# RNP-1 like RNA-binding protein (Amuc_0967) in Akkermansia muciniphila [B2UQR4]

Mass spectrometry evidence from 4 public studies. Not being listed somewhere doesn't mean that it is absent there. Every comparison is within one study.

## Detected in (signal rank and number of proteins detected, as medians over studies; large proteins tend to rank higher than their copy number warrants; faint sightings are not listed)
cultured cells; no. 250 of 1100 (2 studies, 240 to 250)
feces (Mus musculus with Bacteroides caecimuris with Akkermansia muciniphila); no. 2100 of 3900 (1 study)

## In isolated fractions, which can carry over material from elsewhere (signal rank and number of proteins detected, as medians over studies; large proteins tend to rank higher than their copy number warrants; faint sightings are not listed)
cultured cells, extracellular vesicles; no. 230 of 1200 (1 study)

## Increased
added Akkermansia muciniphila vs Bacteroides caecimuris alone, in control mice [feces of gnotobiotic mice colonized with Bacteroides caecimuris]: quantified only in wild type, +Akkermansia (n=6)

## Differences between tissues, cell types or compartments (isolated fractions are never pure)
extracellular vesicles vs EV-free supernatant [secreted fractions of Akkermansia muciniphila culture medium]: 5.6x higher (n=3)